# Amine oxidase (AMO2), Candida albicans

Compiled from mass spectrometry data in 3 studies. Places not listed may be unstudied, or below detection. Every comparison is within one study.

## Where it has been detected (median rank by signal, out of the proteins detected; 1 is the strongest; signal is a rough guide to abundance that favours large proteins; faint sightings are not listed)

cultured cells; no. 1500 of 3800 (2 studies, 940 to 2100)
bone marrow-derived macrophages (Mus musculus with Candida albicans); no. 5900 of 9300 (1 study)

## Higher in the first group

gid5 deletion vs wild type — Candida albicans cells — 1.6x (n=3)

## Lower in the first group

YNB-NAG vs YNB minimal medium — Candida albicans SC5314 cells — 3.1x (n=4)
Lee medium vs YNB minimal medium — Candida albicans SC5314 cells — 2.5x (n=4)
Spider medium vs YNB minimal medium — Candida albicans SC5314 cells — 3.6x (n=4)